## Homo sapiens EIF4B, Eukaryotic translation initiation factor 4B (entries 1 to 276 of 1381)

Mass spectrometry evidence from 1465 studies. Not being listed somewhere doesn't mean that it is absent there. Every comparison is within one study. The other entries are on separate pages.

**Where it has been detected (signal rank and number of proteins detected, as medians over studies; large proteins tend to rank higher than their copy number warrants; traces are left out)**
KM12L4a cells  rank 96 of 5600 (1 study)
CHME3 cells  rank 89 of 3800 (1 study)
GSC456 glioblastoma stem cells  rank 160 of 7000 (1 study)
MCF7-TR cells  rank 72 of 1300 (1 study)
mammary epithelial and breast cancer cell lines  rank 140 of 4300 (1 study)
VL-17A cells  rank 160 of 6100 (1 study)
embryoid bodies  rank 190 of 7200 (1 study)
LNCaP AI cells  rank 190 of 6700 (1 study)
metastatic tumor  rank 110 of 2100 (1 study)
chorionic villus  rank 63 of 680 (1 study)
K029A cells  rank 200 of 6600 (1 study)
HEL cells  rank 190 of 5500 (1 study)
colon cancer cells  rank 220 of 6100 (1 study)
renal proximal tubular epithelial cells  rank 250 of 7500 (1 study)
pericytes (Homo sapiens with Severe acute respiratory syndrome coronavirus 2)  rank 230 of 6500 (1 study)
1BR3-hTERT cells  rank 250 of 7400 (1 study)
renal proximal tubular epithelial cells (Homo sapiens with BK polyomavirus)  rank 250 of 7500 (1 study)
pericytes (Homo sapiens with Human immunodeficiency virus 1 with Severe acute respiratory syndrome coronavirus 2)  rank 240 of 6500 (1 study)
fibroblasts (Homo sapiens with Murine respirovirus)  rank 250 of 7300 (1 study)
HEL92.1.7 cells  rank 230 of 5800 (1 study)
hematopoietic stem cells  rank 180 of 3500 (1 study)
giant cell tumor of bone cells  rank 260 of 7000 (1 study)
Ewing sarcoma cells  rank 260 of 7300 (1 study)
urothelial cells (Homo sapiens with BK polyomavirus)  rank 270 of 7500 (1 study)
urothelial cells  rank 270 of 7500 (1 study)
SW480 and SW620 cells  rank 190 of 3700 (1 study)
VCaP cells  rank 250 of 6300 (2 studies, 200 to 300)
U1 cells (Homo sapiens with Human immunodeficiency virus 1)  rank 260 of 6400 (1 study)
SET-2 cells  rank 250 of 5900 (1 study)
SQ20B cells  rank 190 of 3200 (1 study)
HFFF2 cells (Homo sapiens with Human betaherpesvirus 5)  rank 270 of 6800 (1 study)
SK-MEL-2 cells  rank 270 of 6600 (1 study)
SCC13 cells  rank 230 of 4400 (1 study)
Merkel cell carcinoma xenograft tumor (Homo sapiens with Mus musculus)  rank 360 of 11000 (1 study)
acute myeloid leukemia cells  rank 230 of 4300 (1 study)
KM12SM cells  rank 290 of 6700 (1 study)
KM12C cells  rank 290 of 6800 (1 study)
QBI-293 cells  rank 300 of 7000 (1 study)
stem cell-derived islets  rank 240 of 4700 (1 study)
gastric cancer cell lines  rank 310 of 7500 (1 study)
A375R cells  rank 270 of 5600 (1 study)
MFM223 and MDA-MB-231 cells  rank 300 of 6900 (1 study)
Flp-In T-REx 293 cells  rank 330 of 8300 (1 study)
UT-7 cells  rank 280 of 5900 (1 study)
H1299 cells  rank 320 of 7300 (3 studies, 150 to 560)
imBMEP-A cells  rank 220 of 3500 (1 study)
H9 embryonic stem cells  rank 250 of 4600 (1 study)
Huh7 cells (Homo sapiens with SARS coronavirus)  rank 310 of 6500 (1 study)
KMS-34 cells  rank 260 of 4700 (1 study)
BeWo b30 cells  rank 250 of 4000 (1 study)
lymphoblastoid cells  rank 240 of 3600 (2 studies, 200 to 270)
DU145 cells  rank 310 of 6200 (2 studies, 230 to 390)
AC16 cells  rank 320 of 6500 (2 studies, 220 to 420)
trophectoderm-like cells  rank 380 of 8600 (1 study)
HLE-B3 cells  rank 280 of 4600 (1 study)
HEK293T cells (Homo sapiens with Severe acute respiratory syndrome coronavirus 2)  rank 300 of 5200 (1 study)
PLB-985 cells  rank 320 of 5900 (1 study)
SW480 cells  rank 330 of 6500 (9 studies, middle half 270 to 550)
293T cells (Homo sapiens with Severe acute respiratory syndrome coronavirus 2)  rank 360 of 7600 (1 study)
HaCaT cells (Homo sapiens with Human alphaherpesvirus 1)  rank 320 of 5800 (1 study)
BxPC-3 cells  rank 240 of 3300 (3 studies, 240 to 640)
pancreatic neuroendocrine neoplasm  rank 350 of 7000 (1 study)
tumor  rank 340 of 6200 (1 study)
T-ALL cells  rank 290 of 4800 (2 studies, 270 to 320)
osteosarcoma cells  rank 360 of 7100 (1 study)
H460 cells  rank 300 of 4800 (2 studies, 260 to 330)
embryonic stem cells  rank 360 of 7100 (6 studies, 81 to 1400)
SCC61 cells  rank 250 of 3300 (1 study)
SNU-C5 cells  rank 390 of 8000 (1 study)
NCI-H23 cells  rank 320 of 5400 (2 studies, 190 to 450)
DAOY cells  rank 340 of 5900 (2 studies, 280 to 400)
Huh7 cells (Homo sapiens with MERS coronavirus)  rank 360 of 6900 (1 study)
RCC4 cells  rank 360 of 6300 (1 study)
SW620 cells  rank 320 of 5000 (6 studies, 87 to 670)
iPSC-derived retinal pigment epithelium  rank 390 of 7600 (1 study)
prostate cancer cells  rank 380 of 7100 (3 studies, 340 to 1800)
SNU-C5 cells (Homo sapiens with Escherichia coli)  rank 430 of 9100 (1 study)
SD-1 cells  rank 340 of 5700 (1 study)
RS4;11 cells  rank 350 of 5800 (1 study)
H1975 cells  rank 250 of 3000 (1 study)
SIG-M5 cells  rank 350 of 5800 (1 study)
LUHMES cells  rank 320 of 4700 (2 studies, 130 to 500)
MNT-1 cells  rank 350 of 5800 (2 studies, 320 to 380)
OPM-2 cells  rank 420 of 8100 (1 study)
NLF cells  rank 280 of 3600 (1 study)
pancreatic cancer cell lines  rank 280 of 3500 (1 study)
fibroblasts (Homo sapiens with Human betaherpesvirus 5)  rank 390 of 6900 (1 study)
ERα-CALUX cells  rank 330 of 4700 (1 study)
SK-MEL-28 cells  rank 400 of 7000 (2 studies, 340 to 460)
OKF6/TERT1 cells  rank 310 of 4100 (1 study)
HFFF2 cells  rank 390 of 6700 (1 study)
Hep3B2.1-7 cells  rank 390 of 6600 (1 study)
GP2d cells  rank 380 of 6200 (1 study)
MM6 cells  rank 380 of 5900 (1 study)
hESC-derived organoids  rank 410 of 7200 (1 study)
TEX cells  rank 400 of 6800 (1 study)
PANC-1 and stellate cell co-culture  rank 230 of 2200 (1 study)
PSN1 cells  rank 460 of 8900 (1 study)
SKOV3-IP1 cells  rank 390 of 6300 (1 study)
LPS141 cells  rank 400 of 6600 (1 study)
OVCAR-3 cells  rank 430 of 7300 (3 studies, 330 to 2500)
ME-1 cells  rank 380 of 5800 (1 study)
NBL-S cells  rank 310 of 3900 (1 study)
induced pluripotent stem cells  rank 420 of 7000 (20 studies, middle half 350 to 680)
HFFF-TERT fibroblasts (Homo sapiens with Human betaherpesvirus 5)  rank 430 of 7000 (2 studies, 180 to 670)
143B cells  rank 340 of 4500 (1 study)
SNU-423 cells  rank 420 of 6600 (1 study)
MEL202 R625G-DEG cells  rank 460 of 7900 (1 study)
HEK293A cells  rank 340 of 4400 (1 study)
MCF7 and T47D cells  rank 450 of 7400 (1 study)
fibroblasts (Homo sapiens with human cytomegalovirus)  rank 420 of 6600 (1 study)
NB1 cells  rank 480 of 8300 (2 studies, 440 to 510)
HFFF-TERT fibroblasts  rank 430 of 6900 (2 studies, 240 to 620)
SK-MEL-147 cells  rank 470 of 8000 (1 study)
Huh7 cells  rank 420 of 6500 (14 studies, middle half 340 to 690)
bone marrow mesenchymal progenitor cells  rank 310 of 3500 (1 study)
B cells  rank 280 of 2900 (3 studies, 260 to 980)
H1944 cells  rank 280 of 2700 (1 study)
AMO-1 cells  rank 340 of 3900 (2 studies, 320 to 350)
KBM-7 cells  rank 470 of 7500 (1 study)
WM-266-4 cells  rank 270 of 2500 (1 study)
KM12 cells  rank 410 of 5500 (2 studies, 330 to 480)
22Rv1 cells  rank 390 of 5100 (9 studies, middle half 220 to 460)
OCI-AML5 cells  rank 420 of 5900 (1 study)
MOLT-4 cells  rank 410 of 5600 (2 studies, 120 to 700)
NALM-6 cells  rank 500 of 8100 (1 study)
cancer cell lines  rank 460 of 6900 (2 studies, 170 to 760)
MCF7 cells  rank 370 of 4400 (34 studies, middle half 300 to 630)
SK-N-BE(2) cells  rank 450 of 6600 (2 studies, 360 to 550)
RD cells (Homo sapiens with Enterovirus A71)  rank 280 of 2600 (1 study)
HAP1 cells  rank 470 of 7000 (12 studies, middle half 370 to 720)
NT2 cells  rank 440 of 6100 (2 studies, 420 to 460)
A549-hACE2 cells (Homo sapiens with Severe acute respiratory syndrome coronavirus 2)  rank 460 of 6700 (1 study)
HFFF-TERT fibroblasts (Homo sapiens with Vaccinia virus)  rank 470 of 6900 (2 studies, 260 to 680)
BJ-5ta cells  rank 450 of 6400 (1 study)
LX-2 cells  rank 480 of 7300 (2 studies, 450 to 520)
double-positive cells  rank 430 of 5800 (1 study)
A2780 cells  rank 450 of 6100 (4 studies, 250 to 1100)
ML-2 cells  rank 440 of 5800 (1 study)
Huh7 cells (Homo sapiens with Severe acute respiratory syndrome coronavirus 2)  rank 440 of 5900 (2 studies, 380 to 500)
Huh1 cells  rank 440 of 5900 (2 studies, 320 to 560)
breast cell lines  rank 280 of 2300 (1 study)
MD55A3 cells  rank 510 of 7700 (1 study)
K562 cells  rank 450 of 5900 (23 studies, middle half 300 to 570)
LS180 cells  rank 620 of 11000 (1 study)
PL-21 cells  rank 450 of 5700 (1 study)
A549 cells  rank 470 of 6200 (31 studies, middle half 320 to 640)
WM239A cells  rank 510 of 7200 (1 study)
neurons  rank 450 of 5800 (1 study)
SeAx cells  rank 360 of 3500 (1 study)
SiHa cells (Homo sapiens with Human papillomavirus type 16)  rank 380 of 3900 (1 study)
SW1463 cells  rank 560 of 8600 (1 study)
SEM cells  rank 550 of 8100 (1 study)
bone marrow plasma cells  rank 430 of 4900 (2 studies, 170 to 690)
HK-2 cells (Homo sapiens with Severe acute respiratory syndrome coronavirus 2)  rank 400 of 4300 (1 study)
OCI cells  rank 330 of 2900 (1 study)
telencephalic organoids  rank 470 of 5900 (1 study)
Panc-1 cells  rank 470 of 5600 (8 studies, middle half 390 to 520)
EBC-1 cells  rank 440 of 5000 (2 studies, 380 to 500)
SH-SY5Y cells  rank 520 of 7100 (16 studies, middle half 440 to 660)
UM-UC-3 cells  rank 400 of 4100 (2 studies, 360 to 450)
NCI-H1975 cells  rank 470 of 5500 (2 studies, 320 to 610)
LP-1 cells  rank 570 of 8100 (1 study)
bronchial epithelial cells (Homo sapiens with Severe acute respiratory syndrome-related coronavirus)  rank 460 of 5400 (1 study)
iPSC-derived astrocytes (Homo sapiens with JC polyomavirus)  rank 550 of 7600 (1 study)
iPSC-derived neural cells  rank 580 of 8300 (1 study)
A549-hACE2 cells  rank 520 of 6700 (1 study)
A549-ACE2 cells (Homo sapiens with Severe acute respiratory syndrome coronavirus 2)  rank 480 of 5700 (3 studies, 160 to 550)
HCT116 cells  rank 450 of 5100 (34 studies, middle half 350 to 670)
TIG-3 cells  rank 520 of 6700 (1 study)
Kasumi-1 cells  rank 430 of 4500 (3 studies, 290 to 1100)
SGBS preadipocytes  rank 330 of 2600 (1 study)
RC-K8 cells  rank 570 of 7800 (1 study)
A-498 cells  rank 480 of 5300 (2 studies, 260 to 690)
Caco-2 cells (Homo sapiens with Severe acute respiratory syndrome coronavirus 2)  rank 460 of 5100 (4 studies, 430 to 1200)
U937 cells  rank 480 of 5400 (6 studies, 190 to 1300)
colon goblet cells  rank 540 of 6800 (1 study)
LS174T cells  rank 450 of 4700 (2 studies, 300 to 600)
RKO cells  rank 470 of 5200 (9 studies, middle half 370 to 520)
T24 cells  rank 430 of 4400 (4 studies, 300 to 780)
aortic endothelial cells  rank 510 of 6100 (2 studies, 380 to 650)
T-REx-293 cells  rank 550 of 7100 (2 studies, 280 to 830)
AC16 cells (Homo sapiens with Severe acute respiratory syndrome coronavirus 2)  rank 430 of 4400 (1 study)
SW1990 cells  rank 550 of 7000 (1 study)
bronchial epithelial cells (Homo sapiens with Severe acute respiratory syndrome coronavirus 2)  rank 480 of 5400 (1 study)
C-28/I2 cells  rank 410 of 3800 (1 study)
A549-ACE2 cells  rank 500 of 5700 (3 studies, 240 to 630)
hTERT RPE-1 cells  rank 560 of 7100 (3 studies, 490 to 870)
NCI-H2030 cells  rank 500 of 5600 (2 studies, 420 to 580)
perirhinal cortex  rank 470 of 4900 (1 study)
lymphoma cell lines  rank 640 of 9100 (1 study)
HepG2 cells  rank 520 of 5800 (21 studies, middle half 390 to 1100)
neural progenitor cells  rank 510 of 5700 (5 studies, 280 to 1500)
melanoma tumor  rank 360 of 2700 (1 study)
AGS cells  rank 500 of 5300 (3 studies, 350 to 700)
H4 neuroglioma cells  rank 400 of 3500 (1 study)
JeKo-1 cells  rank 510 of 5500 (1 study)
pancreatic islets  rank 470 of 4700 (3 studies, 220 to 580)
A549 cells (Homo sapiens with Influenza A virus)  rank 580 of 7100 (4 studies, 260 to 1600)
brain organoids (Homo sapiens with Oropouche virus)  rank 500 of 5200 (1 study)
MM.1S cells  rank 520 of 5600 (8 studies, middle half 370 to 640)
NCI-H1568 cells  rank 590 of 7200 (1 study)
neural retina  rank 200 of 810 (1 study)
pluripotent stem cells  rank 520 of 5600 (1 study)
BLM cells  rank 610 of 7700 (1 study)
1321N1 cells  rank 730 of 11000 (1 study)
metastatic pancreatic ductal adenocarcinoma tumor  rank 580 of 7000 (1 study)
Mono-Mac-6 cells  rank 540 of 6000 (1 study)
brain endothelial cells  rank 650 of 8500 (1 study)
HT-29 cells  rank 600 of 7100 (6 studies, 230 to 1200)
colorectal cancer organoids  rank 560 of 6200 (3 studies, 320 to 1300)
RD cells  rank 620 of 7700 (2 studies, 520 to 730)
kidney endothelial cells  rank 660 of 8500 (1 study)
HEK293 cells  rank 530 of 5500 (52 studies, middle half 410 to 740)
HT-1080 cells  rank 510 of 5000 (5 studies, 370 to 1000)
adipose-derived stem cells  rank 400 of 3100 (1 study)
PC-3 cells  rank 550 of 5800 (10 studies, middle half 370 to 780)
MDA-MB-436 cells  rank 290 of 1600 (1 study)
choroid plexus organoids  rank 570 of 6300 (1 study)
SU-DIPGXIII cells  rank 370 of 2600 (1 study)
T47D cells  rank 470 of 4200 (8 studies, middle half 300 to 840)
cultured breast cell line  rank 610 of 6900 (1 study)
myoblasts (Homo sapiens with Zika virus)  rank 420 of 3300 (1 study)
epidermal keratinocytes  rank 370 of 2600 (2 studies, 360 to 380)
MV4-11 cells  rank 580 of 6300 (6 studies, 380 to 1400)
EOL-1 cells  rank 560 of 5900 (1 study)
Huh7 xenograft tumor (Homo sapiens with Mus musculus)  rank 490 of 4400 (1 study)
SUM159PT cells  rank 550 of 5600 (5 studies, 73 to 1200)
SK-N-BE(2) cells (Homo sapiens with Human alphaherpesvirus 3)  rank 550 of 5600 (1 study)
epithelial cells  rank 400 of 2900 (1 study)
MelJuSo cells  rank 530 of 5000 (2 studies, 520 to 540)
lymph node perfusate  rank 290 of 1500 (1 study)
MEG-01 cells  rank 640 of 7300 (2 studies, 620 to 660)
QH cells  rank 440 of 3500 (1 study)
ovarian tumor  rank 640 of 7300 (3 studies, 450 to 1000)
U2OS cells  rank 530 of 5000 (19 studies, middle half 410 to 910)
A375 cells  rank 570 of 5800 (15 studies, middle half 330 to 780)
HCCLM3 cells  rank 580 of 5800 (1 study)
HaCaT cells  rank 430 of 3200 (8 studies, middle half 370 to 490)
MO3.13 cells  rank 310 of 1700 (3 studies, 300 to 600)
pericytes  rank 610 of 6500 (1 study)
SUIT-2 cells  rank 360 of 2300 (2 studies, 270 to 460)
luminal progenitor cells  rank 580 of 5800 (1 study)
Ewing sarcoma xenograft tumors (Homo sapiens with Mus musculus)  rank 570 of 5600 (1 study)
A431/CCKBR cells  rank 450 of 3500 (1 study)
BT-474 cells  rank 590 of 5800 (4 studies, 450 to 1700)
EA.hy926 cells  rank 680 of 7900 (2 studies, 670 to 700)
valve interstitial cells  rank 670 of 7600 (1 study)
esophagus  rank 520 of 4600 (4 studies, 74 to 650)
neural stem cells  rank 710 of 8400 (2 studies, 310 to 1100)
HMy2.C1R cells  rank 680 of 7700 (1 study)
SKM-1 cells  rank 600 of 6000 (1 study)
EGI-1 cells  rank 590 of 5800 (1 study)
lung endothelial cells  rank 720 of 8500 (1 study)
LM2 cells  rank 670 of 7400 (1 study)
HEK293T cells  rank 560 of 5100 (48 studies, middle half 410 to 740)
H226 cells  rank 440 of 3100 (1 study)
naive B cells  rank 450 of 3300 (2 studies, 260 to 640)
DLD-1 cells  rank 480 of 3800 (9 studies, middle half 440 to 600)
HUVEC-CS cells  rank 600 of 5900 (1 study)
KG-1 cells  rank 610 of 6000 (1 study)
entorhinal cortex  rank 550 of 4800 (1 study)
PNT1A cells  rank 580 of 5300 (1 study)
transplanted colon organoids  rank 540 of 4700 (1 study)
soleus muscle  rank 540 of 4700 (2 studies, 530 to 560)
gastric tumor tissue  rank 310 of 1500 (1 study)
CA1 region of hippocampus  rank 580 of 5300 (1 study)
Expi293F cells  rank 460 of 3400 (1 study)
LN-18 cells  rank 380 of 2300 (1 study)
induced hepatocytes  rank 610 of 5900 (1 study)
bronchial epithelial cells  rank 490 of 3700 (3 studies, 230 to 960)
circulating osteoprogenitor cells  rank 430 of 2900 (1 study)
BT-549 cells  rank 620 of 5900 (4 studies, 330 to 960)
HD-MB03 cells  rank 530 of 4300 (2 studies, 260 to 800)
A549-ACE2 cells (Homo sapiens with Severe acute respiratory syndrome-related coronavirus)  rank 610 of 5700 (1 study)
A549 cells (Homo sapiens with Influenza B virus)  rank 590 of 5300 (1 study)